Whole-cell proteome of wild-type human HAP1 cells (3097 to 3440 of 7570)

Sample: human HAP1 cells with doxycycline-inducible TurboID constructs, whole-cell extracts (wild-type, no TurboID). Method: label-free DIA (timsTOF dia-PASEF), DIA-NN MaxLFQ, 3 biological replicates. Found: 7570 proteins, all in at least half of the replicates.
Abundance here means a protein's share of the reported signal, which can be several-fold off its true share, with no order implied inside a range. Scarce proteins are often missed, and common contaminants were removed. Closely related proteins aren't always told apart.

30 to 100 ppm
gene name,protein name
ABCF3,ATP-binding cassette sub-family F member 3
ABHD10,"Palmitoyl-protein thioesterase ABHD10, mitochondrial"
ADO,2-aminoethanethiol dioxygenase
AFG3L2,Mitochondrial inner membrane m-AAA protease component AFG3L2
AKT1,RAC-alpha serine/threonine-protein kinase
ALG1,Chitobiosyldiphosphodolichol beta-mannosyltransferase
ALKBH5,RNA demethylase ALKBH5
AP1S1,AP-1 complex subunit sigma-1A
AP1S3,AP-1 complex subunit sigma-3
APBB2,Amyloid beta precursor protein binding family B member 2
ARHGAP18,Rho GTPase-activating protein 18
ARHGEF7,Rho guanine nucleotide exchange factor 7
ARK2N,Protein ARK2N
ARL8A,ADP-ribosylation factor-like protein 8A
ASDURF,ASNSD1 upstream open reading frame protein
ASH2L,Set1/Ash2 histone methyltransferase complex subunit ASH2
ATL2,Atlastin-2
ATP6V1D,V-type proton ATPase subunit D
ATPAF1,ATP synthase mitochondrial F1 complex assembly factor 1
BAG5,BAG family molecular chaperone regulator 5
BAZ2A,Bromodomain adjacent to zinc finger domain protein 2A
BBX,HMG box transcription factor BBX
BCL7A,B-cell CLL/lymphoma 7 protein family member A
BIN3,Bridging integrator 3
BPGM,Bisphosphoglycerate mutase
BRD4,Bromodomain-containing protein 4
BRI3BP,BRI3-binding protein
C1orf52,UPF0690 protein C1orf52
C2CD4C,C2 calcium-dependent domain-containing protein 4C
CASP6,Caspase-6
CASP7,Caspase-7
CBFB,Core-binding factor subunit beta
CCDC12,Coiled-coil domain-containing protein 12
CCDC137,Coiled-coil domain-containing protein 137
CCDC22,Coiled-coil domain-containing protein 22
CCDC97,Coiled-coil domain-containing protein 97
CCNB2,G2/mitotic-specific cyclin-B2
CCNC,Cyclin-C
CCNH,Cyclin-H
CD63,CD63 antigen
CD99,CD99 antigen
CDC42EP1,Cdc42 effector protein 1
CDCA7,Cell division cycle-associated protein 7
CDK9,Cyclin-dependent kinase 9
CDKN2AIP,CDKN2A-interacting protein
CDKN2AIPNL,CDKN2AIP N-terminal-like protein
CENPH,Centromere protein H
CEP170,Centrosomal protein of 170 kDa
CERT1,Ceramide transfer protein
CHLSN,Protein cholesin
CHURC1,Protein Churchill
CLP1,Polyribonucleotide 5'-hydroxyl-kinase Clp1
CNOT4,CCR4-NOT transcription complex subunit 4
COMMD2,COMM domain-containing protein 2
CRTC1,CREB-regulated transcription coactivator 1
CWC27,Spliceosome-associated protein CWC27 homolog
CXADR,Coxsackievirus and adenovirus receptor
DAD1,Dolichyl-diphosphooligosaccharide--protein glycosyltransferase subunit DAD1
DCTN6,Dynactin subunit 6
DDX31,ATP-dependent DNA helicase DDX31
DENND4C,DENN domain-containing protein 4C
DHTKD1,2-oxoadipate dehydrogenase complex component E1
DMAC2,Distal membrane-arm assembly complex protein 2
DNAAF10,Dynein axonemal assembly factor 10
DNAJC10,DnaJ homolog subfamily C member 10
DNAJC17,DnaJ homolog subfamily C member 17
DNAJC3,DnaJ homolog subfamily C member 3
DNPEP,Aspartyl aminopeptidase
DPP7,Dipeptidyl peptidase 2
DTL,Denticleless protein homolog
DUSP12,Dual specificity protein phosphatase 12
DVL2,Segment polarity protein dishevelled homolog DVL-2
DYRK1A,Dual specificity tyrosine-phosphorylation-regulated kinase 1A
EARS2,"Nondiscriminating glutamyl-tRNA synthetase EARS2, mitochondrial"
EEFSEC,Selenocysteine-specific elongation factor
EHBP1,EH domain-binding protein 1
EIF1AD,Probable RNA-binding protein EIF1AD
EMC7,Endoplasmic reticulum membrane protein complex subunit 7
EMC9,ER membrane protein complex subunit 9
ENOSF1,Mitochondrial enolase superfamily member 1
EP300,Histone acetyltransferase p300
ETFDH,"Electron transfer flavoprotein-ubiquinone oxidoreductase, mitochondrial"
EXOC6,Exocyst complex component 6
EXOC8,Exocyst complex component 8
EZH2,Histone-lysine N-methyltransferase EZH2
FADS2,Acyl-CoA 6-desaturase
FAHD1,"Oxaloacetate tautomerase FAHD1, mitochondrial"
FAM118B,Protein FAM118B
FAM120B,Constitutive coactivator of peroxisome proliferator-activated receptor gamma
FERMT1,Fermitin family homolog 1
FEZ2,Fasciculation and elongation protein zeta-2
FIS1,Mitochondrial fission 1 protein
FMC1,Protein FMC1 homolog
FN1,Fibronectin
FNBP1,Formin-binding protein 1
FNBP4,Formin-binding protein 4
FSAF1,40S small subunit processome assembly factor 1
FTSJ1,tRNA (cytidine(32)/guanosine(34)-2'-O)-methyltransferase
FYCO1,FYVE and coiled-coil domain-containing protein 1
GABPA,GA-binding protein alpha chain
GALM,Galactose mutarotase
GCDH,"Glutaryl-CoA dehydrogenase, mitochondrial"
GEMIN6,Gem-associated protein 6
GEMIN8,Gem-associated protein 8
GFPT2,Glutamine--fructose-6-phosphate aminotransferase [isomerizing] 2
GGA1,ADP-ribosylation factor-binding protein GGA1
GINS4,DNA replication complex GINS protein SLD5
GMNN,Geminin
GNAI1,Guanine nucleotide-binding protein G(i) subunit alpha-1
GNE,Bifunctional UDP-N-acetylglucosamine 2-epimerase/N-acetylmannosamine kinase
GNPTG,N-acetylglucosamine-1-phosphotransferase subunit gamma
GOLGA4,Golgin subfamily A member 4
GOLGA7,Golgin subfamily A member 7
GOPC,Golgi-associated PDZ and coiled-coil motif-containing protein
GPR107,Protein GPR107
GPX8,Probable glutathione peroxidase 8
GSTA4,Glutathione S-transferase A4
GSTK1,Glutathione S-transferase kappa 1
GTF2B,Transcription initiation factor IIB
GUK1,Guanylate kinase
GULP1,PTB domain-containing engulfment adapter protein 1
HAUS6,HAUS augmin-like complex subunit 6
HDHD2,Haloacid dehalogenase-like hydrolase domain-containing protein 2
HECTD3,E3 ubiquitin-protein ligase HECTD3
HELLS,Lymphoid-specific helicase
HIBADH,"3-hydroxyisobutyrate dehydrogenase, mitochondrial"
HIRIP3,HIRA-interacting protein 3
HLA-A,"HLA class I histocompatibility antigen, A alpha chain"
HM13,Signal peptide peptidase
HMGN1,Non-histone chromosomal protein HMG-14
HPSE,Heparanase
ID1,DNA-binding protein inhibitor ID-1
IFI30,Gamma-interferon-inducible lysosomal thiol reductase
IFT172,Intraflagellar transport protein 172 homolog
IFT27,Intraflagellar transport protein 27 homolog
INIP,SOSS complex subunit C
INTS10,Integrator complex subunit 10
INTS12,Integrator complex subunit 12
ISCA2,"Iron-sulfur cluster assembly 2 homolog, mitochondrial"
ITPR2,"Inositol 1,4,5-trisphosphate-gated calcium channel ITPR2"
ITSN1,Intersectin-1
KAT8,Histone acetyltransferase KAT8
KATNA1,Katanin p60 ATPase-containing subunit A1
KIAA1143,Uncharacterized protein KIAA1143
KIAA2013,Uncharacterized protein KIAA2013
KIF1B,Kinesin-like protein KIF1B
L3HYPDH,Trans-3-hydroxy-L-proline dehydratase
LAMTOR4,Ragulator complex protein LAMTOR4
LARS2,"Leucine--tRNA ligase, mitochondrial"
LCMT1,Leucine carboxyl methyltransferase 1
LDLR,Low-density lipoprotein receptor
LIMCH1,LIM and calponin homology domains-containing protein 1
LRRC20,Leucine-rich repeat-containing protein 20
LRWD1,Leucine-rich repeat and WD repeat-containing protein 1
LTN1,E3 ubiquitin-protein ligase listerin
LZIC,Protein LZIC
MAP7,Ensconsin
MAP7D3,MAP7 domain-containing protein 3
MARS2,"Methionine--tRNA ligase, mitochondrial"
MAX,Protein max
MCAT,"Malonyl-CoA-acyl carrier protein transacylase, mitochondrial"
MED22,Mediator of RNA polymerase II transcription subunit 22
MED24,Mediator of RNA polymerase II transcription subunit 24
MED30,Mediator of RNA polymerase II transcription subunit 30
MEPCE,7SK snRNA methylphosphate capping enzyme
MIS18A,Protein Mis18-alpha
MKLN1,Muskelin
MPHOSPH6,M-phase phosphoprotein 6
MPP1,55 kDa erythrocyte membrane protein
MRPL17,Large ribosomal subunit protein bL17m
MRPL20,Large ribosomal subunit protein bL20m
MRPL23,Large ribosomal subunit protein uL23m
MRPL48,Large ribosomal subunit protein mL48
MRPL50,Large ribosomal subunit protein mL50
MRPL53,Large ribosomal subunit protein mL53
MRPS16,Small ribosomal subunit protein bS16m
MRPS17,Small ribosomal subunit protein uS17m
MRRF,"Ribosome-recycling factor, mitochondrial"
MTOR,Serine/threonine-protein kinase mTOR
MTX1,Metaxin-1
MYD88,Myeloid differentiation primary response protein MyD88
MYO1E,Unconventional myosin-Ie
NAGA,Alpha-N-acetylgalactosaminidase
NAGK,N-acetyl-D-glucosamine kinase
NDOR1,NADPH-dependent diflavin oxidoreductase 1
NDUFB1,NADH dehydrogenase [ubiquinone] 1 beta subcomplex subunit 1
NDUFS6,"NADH dehydrogenase [ubiquinone] iron-sulfur protein 6, mitochondrial"
NECAP2,Adaptin ear-binding coat-associated protein 2
NEO1,Neogenin
NFKB2,Nuclear factor NF-kappa-B p100 subunit
NFRKB,Nuclear factor related to kappa-B-binding protein
NFS1,Cysteine desulfurase
NIPSNAP2,Protein NipSnap homolog 2
NKIRAS1,NF-kappa-B inhibitor-interacting Ras-like protein 1
NMD3,60S ribosomal export protein NMD3
NOL12,Nucleolar protein 12
NR2C2AP,Nuclear receptor 2C2-associated protein
NSD1,"Histone-lysine N-methyltransferase, H3 lysine-36 specific"
NSUN4,5-cytosine rRNA methyltransferase NSUN4
NUDT16,U8 snoRNA-decapping enzyme
NUDT2,Bis(5'-nucleosyl)-tetraphosphatase [asymmetrical]
NUDT3,Diphosphoinositol polyphosphate phosphohydrolase 1
NUF2,Kinetochore protein Nuf2
NVL,Nuclear valosin-containing protein-like
OBSL1,Obscurin-like protein 1
OGFR,Opioid growth factor receptor
OSBPL6,Oxysterol-binding protein-related protein 6
P3H4,Endoplasmic reticulum protein SC65
PAM16,Mitochondrial import inner membrane translocase subunit TIM16
PCBP4,Poly(rC)-binding protein 4
PCF11,Pre-mRNA cleavage complex 2 protein Pcf11
PCID2,PCI domain-containing protein 2
PDCD4,Programmed cell death protein 4
PDXP,Chronophin
PEX19,Peroxisomal biogenesis factor 19
PGM2L1,"Glucose 1,6-bisphosphate synthase"
PIK3C3,Phosphatidylinositol 3-kinase catalytic subunit type 3
PLAAT3,Phospholipase A and acyltransferase 3
PLCL2,Inactive phospholipase C-like protein 2
POFUT2,GDP-fucose protein O-fucosyltransferase 2
POGZ,Pogo transposable element with ZNF domain
POLD3,DNA polymerase delta subunit 3
POLE4,DNA polymerase epsilon subunit 4
POLR3D,DNA-directed RNA polymerase III subunit RPC4
POLR3F,DNA-directed RNA polymerase III subunit RPC6
POMGNT1,"Protein O-linked-mannose beta-1,2-N-acetylglucosaminyltransferase 1"
PON2,Serum paraoxonase/arylesterase 2
PPFIBP1,Liprin-beta-1
PPIC,Peptidyl-prolyl cis-trans isomerase C
PPM1A,Protein phosphatase 1A
PPOX,Protoporphyrinogen oxidase
PPP2CB,Serine/threonine-protein phosphatase 2A catalytic subunit beta isoform
PPT2,Lysosomal thioesterase PPT2
PPWD1,Peptidylprolyl isomerase domain and WD repeat-containing protein 1
PRXL2B,Prostamide/prostaglandin F synthase
PSME4,Proteasome activator complex subunit 4
PTBP3,Polypyrimidine tract-binding protein 3
PTER,N-acetyltaurine hydrolase
PTPN14,Tyrosine-protein phosphatase non-receptor type 14
PTRH2,"Peptidyl-tRNA hydrolase 2, mitochondrial"
PXN,Paxillin
QRSL1,"Glutamyl-tRNA(Gln) amidotransferase subunit A, mitochondrial"
QTRT2,Queuine tRNA-ribosyltransferase accessory subunit 2
RAB12,Ras-related protein Rab-12
RAB3GAP1,Rab3 GTPase-activating protein catalytic subunit
RABGEF1,Rab5 GDP/GTP exchange factor
RAD18,E3 ubiquitin-protein ligase RAD18
RBBP9,Serine hydrolase RBBP9
RBMXL1,"RNA binding motif protein, X-linked-like-1"
RDH13,Retinol dehydrogenase 13
REEP5,Receptor expression-enhancing protein 5
RENBP,N-acylglucosamine 2-epimerase
RER1,Protein RER1
RIPOR1,Rho family-interacting cell polarization regulator 1
RNASET2,Ribonuclease T2
RNF14,E3 ubiquitin-protein ligase RNF14
RNGTT,mRNA-capping enzyme
ROCK2,Rho-associated protein kinase 2
RPS19BP1,Active regulator of SIRT1
RPS6KA1,Ribosomal protein S6 kinase alpha-1
RRAGC,Ras-related GTP-binding protein C
RTL8B,Retrotransposon Gag-like protein 8B
RWDD1,RWD domain-containing protein 1
SAMM50,Sorting and assembly machinery component 50 homolog
SCAF11,Protein SCAF11
SCO1,"Protein SCO1 homolog, mitochondrial"
SCYL1,N-terminal kinase-like protein
SEC24D,Protein transport protein Sec24D
SEC61A1,Protein transport protein Sec61 subunit alpha isoform 1
SEPTIN10,Septin-10
SKA1,SKA complex subunit 1
SKA2,Spindle and kinetochore-associated protein 2
SLC25A1,"Tricarboxylate transport protein, mitochondrial"
SLC35B2,Adenosine 3'-phospho 5'-phosphosulfate transporter 1
SLC38A5,Sodium-coupled neutral amino acid transporter 5
SLFN11,Schlafen family member 11
SMARCD1,SWI/SNF-related matrix-associated actin-dependent regulator of chromatin subfamily D member 1
SMARCD2,SWI/SNF-related matrix-associated actin-dependent regulator of chromatin subfamily D member 2
SMC5,Structural maintenance of chromosomes protein 5
SMYD3,Histone-lysine N-methyltransferase SMYD3
SNX4,Sorting nexin-4
SPDL1,Protein Spindly
SPECC1L,Cytospin-A
SPTLC1,Serine palmitoyltransferase 1
SRBD1,S1 RNA-binding domain-containing protein 1
SREK1,Splicing regulatory glutamine/lysine-rich protein 1
SRFBP1,Serum response factor-binding protein 1
STAMBP,STAM-binding protein
STRN4,Striatin-4
STX10,Syntaxin-10
STXBP2,Syntaxin-binding protein 2
SUZ12,Polycomb protein SUZ12
SYNE2,Nesprin-2
SYNJ2BP,Synaptojanin-2-binding protein
TACC1,Transforming acidic coiled-coil-containing protein 1
TAF1,Transcription initiation factor TFIID subunit 1
TAF10,Transcription initiation factor TFIID subunit 10
TAF9B,Transcription initiation factor TFIID subunit 9B
TAX1BP1,Tax1-binding protein 1
TCAF1,TRPM8 channel-associated factor 1
TGS1,Trimethylguanosine synthase
THBS1,Thrombospondin-1
TLE3,Transducin-like enhancer protein 3
TM9SF3,Transmembrane 9 superfamily member 3
TMEM43,Transmembrane protein 43
TNK2,Activated CDC42 kinase 1
TNRC6B,Trinucleotide repeat-containing gene 6B protein
TOPBP1,DNA topoisomerase 2-binding protein 1
TP53BP2,Apoptosis-stimulating of p53 protein 2
TRAFD1,TRAF-type zinc finger domain-containing protein 1
TRAPPC11,Trafficking protein particle complex subunit 11
TRIM2,Tripartite motif-containing protein 2
TRIP10,Cdc42-interacting protein 4
TRMT1,tRNA (guanine(26)-N(2))-dimethyltransferase
TSR3,18S rRNA aminocarboxypropyltransferase
TSSC4,U5 small nuclear ribonucleoprotein TSSC4
TULP3,Tubby-related protein 3
UACA,Uveal autoantigen with coiled-coil domains and ankyrin repeats
UBE2B,Ubiquitin-conjugating enzyme E2 B
UBE2G1,Ubiquitin-conjugating enzyme E2 G1
UBE2Q1,Ubiquitin-conjugating enzyme E2 Q1
UQCC3,Ubiquinol-cytochrome-c reductase complex assembly factor 3
USF2,Upstream stimulatory factor 2
UTRN,Utrophin
VIRMA,Protein virilizer homolog
VPS16,Vacuolar protein sorting-associated protein 16 homolog
VPS25,Vacuolar protein-sorting-associated protein 25
VPS51,Vacuolar protein sorting-associated protein 51 homolog
WAPL,Wings apart-like protein homolog
WDFY3,WD repeat and FYVE domain-containing protein 3
WDR7,WD repeat-containing protein 7
WIZ,Protein Wiz
XIAP,E3 ubiquitin-protein ligase XIAP
XRCC4,DNA repair protein XRCC4
YARS2,"Tyrosine--tRNA ligase, mitochondrial"
YEATS4,YEATS domain-containing protein 4
YJU2,Splicing factor YJU2
YTHDF1,YTH domain-containing family protein 1
ZC4H2,Zinc finger C4H2 domain-containing protein
ZFYVE1,Zinc finger FYVE domain-containing protein 1
ZMAT2,Zinc finger matrin-type protein 2
ZMYND8,MYND-type zinc finger-containing chromatin reader ZMYND8
ZNF346,Zinc finger protein 346
ZYG11B,Protein zyg-11 homolog B